## Washc1 (WASH complex subunit 1), Rattus norvegicus [B2RYF7]

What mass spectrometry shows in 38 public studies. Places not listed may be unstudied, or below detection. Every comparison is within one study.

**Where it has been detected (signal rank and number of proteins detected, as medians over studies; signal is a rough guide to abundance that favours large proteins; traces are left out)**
- NR8383 cells; no. 1600 of 6000 (1 study)
- submandibular gland; no. 1400 of 4700 (1 study)
- PC12 cells; no. 1200 of 2900 (2 studies, 900 to 1400)
- oligodendrocyte precursor cells; no. 1400 of 3400 (1 study)
- Sertoli cells; no. 1600 of 4400 (1 study)
- spleen; no. 1400 of 2600 (1 study)
- neurointermediate lobe of pituitary; no. 2400 of 7400 (2 studies, 1700 to 3100)
- kidney; no. 2100 of 5100 (5 studies, 1500 to 3500)
- INS-1E cells; no. 2300 of 6300 (2 studies, 1300 to 3300)
- cultured neuronal cells; no. 2300 of 6300 (1 study)
- lateral septum; no. 1800 of 3800 (1 study)
- lung; no. 2500 of 6400 (2 studies, 1600 to 3400)
- liver; no. 1900 of 3500 (6 studies, 1400 to 2600)
- bone marrow mesenchymal stromal cells; no. 2700 of 7300 (1 study)
- cardiomyocytes; no. 2400 of 5500 (1 study)
- INS-1 cells; no. 2400 of 5000 (1 study)
- RCS cells; no. 2100 of 3400 (1 study)
- kidney tubules; no. 2900 of 5900 (1 study)
- hippocampus; no. 3100 of 6800 (4 studies, 2600 to 5100)
- heart primordium; no. 3200 of 7200 (1 study)
- glomerulus; no. 3000 of 6200 (1 study)
- cerebellum molecular layer; no. 2800 of 5100 (1 study)
- prostate; no. 2500 of 3900 (1 study)
- spinal cord; no. 2900 of 4900 (3 studies, 2000 to 4500)
- cerebellar white matter; no. 2900 of 4900 (1 study)
- primitive heart tube; no. 3500 of 7100 (1 study)
- spermatocytes; no. 3000 of 4300 (1 study)
- heart; no. 4500 of 6700 (1 study)

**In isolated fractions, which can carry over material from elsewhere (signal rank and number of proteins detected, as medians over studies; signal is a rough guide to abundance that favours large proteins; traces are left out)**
- INS-1E cells, membranes; no. 1600 of 9300 (1 study)

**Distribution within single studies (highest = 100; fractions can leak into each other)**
- fractions of INS-1E cells: membranes 100, whole 36, cytoplasm 19, nucleus 10

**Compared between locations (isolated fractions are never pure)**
- cytoplasm vs total lysate, in Rattus norvegicus INS-1E cells: 2.3-fold lower (n=3)
- membrane fraction vs total lysate, in Rattus norvegicus INS-1E cells: 2.2-fold higher (n=3)
- nucleus vs total lysate, in Rattus norvegicus INS-1E cells: 3.9-fold lower (n=3)